T-complex protein 1 subunit eta (cct7), Salmo salar

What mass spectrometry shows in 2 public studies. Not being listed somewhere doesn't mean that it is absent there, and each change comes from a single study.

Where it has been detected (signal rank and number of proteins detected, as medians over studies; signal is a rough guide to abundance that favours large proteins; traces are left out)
pituitary gland | rank 280 of 9400 (1 study)
telencephalon | rank 390 of 9700 (1 study)
medulla oblongata | rank 400 of 9100 (1 study)
optic tectum | rank 470 of 9400 (1 study)
cerebellum | rank 490 of 9300 (1 study)
skin mucus | rank 390 of 860 (1 study)